Sus scrofa GNAQ Guanine nucleotide-binding protein G(q) subunit alpha

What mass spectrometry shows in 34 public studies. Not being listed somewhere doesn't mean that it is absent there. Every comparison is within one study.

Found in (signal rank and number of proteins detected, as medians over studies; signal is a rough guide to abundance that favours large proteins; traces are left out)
• pituitary gland | #660 of 6400 (1 study)
• monocyte-derived macrophages | #120 of 170 (1 study)
• monocyte-derived macrophages (Sus scrofa with Suid alphaherpesvirus 1) | #130 of 200 (1 study)
• small intestine submucosa | #400 of 1300 (1 study)
• lung | #620 of 2800 (2 studies, 580 to 650)
• endometrium | #950 of 5100 (1 study)
• artery | #660 of 2100 (1 study)
• anterior pituitary cells | #1200 of 6400 (1 study)
• cerebral cortex | #980 of 4600 (1 study)
• caudate nucleus | #1100 of 5100 (1 study)
• heart | #740 of 2400 (1 study)
• lung | #1000 of 4200 (2 studies, 820 to 1200)
• glomerulus | #580 of 1400 (1 study)
• pancreatic ductal organoids | #1800 of 8300 (1 study)
• pancreas | #1600 of 6500 (2 studies, 1500 to 1700)
• lung lower lobe | #1200 of 3200 (1 study)
• lung upper lobe | #1200 of 2900 (1 study)
• stomach fundus | #1100 of 2400 (1 study)
• jejunum | #1400 of 3500 (1 study)
• granulosa cells | #1500 of 3700 (2 studies, 1300 to 1700)
• breast | #1100 of 2200 (1 study)
• vocal fold | #980 of 1600 (1 study)
• proximal colon | #1500 of 3500 (1 study)
• adenohypophysis | #1400 of 2600 (1 study)
• airway leukocytes | #1400 of 2400 (1 study)
• stomach pylorus | #1500 of 3000 (1 study)
• liver | #2200 of 5600 (1 study)
• duodenum | #1700 of 3500 (1 study)
• longissimus dorsi muscle | #2300 of 5100 (1 study)
• kidney | #1800 of 3300 (1 study)
• muscle satellite cells | #1800 of 2700 (1 study)
• right atrium | #2600 of 5200 (1 study)
• right ventricle | #2600 of 5000 (1 study)
• WSL cells | #2300 of 3600 (1 study)
• left atrium | #2700 of 5200 (1 study)
• distal colon | #2200 of 3200 (1 study)
• ileum | #2200 of 3300 (1 study)
• left ventricle | #3000 of 5000 (1 study)

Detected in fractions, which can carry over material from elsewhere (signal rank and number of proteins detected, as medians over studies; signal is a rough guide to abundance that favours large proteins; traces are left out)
• seminal plasma, extracellular vesicles | #110 of 1500 (4 studies, 89 to 150)
• gastric parietal cells, tubulovesicles | #140 of 2400 (1 study)
• gastric parietal cells, stimulation-associated vesicles | #170 of 2400 (1 study)

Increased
• 240 days vs 60 days of age — backfat of Ningxiang barrow pigs — 1.3× (n=3)
• 360 days vs 60 days of age — backfat of Ningxiang barrow pigs — 1.4× (n=3)
• gestational day 108 vs adult — liver microsomes of Göttingen minipigs — 5× (n=4)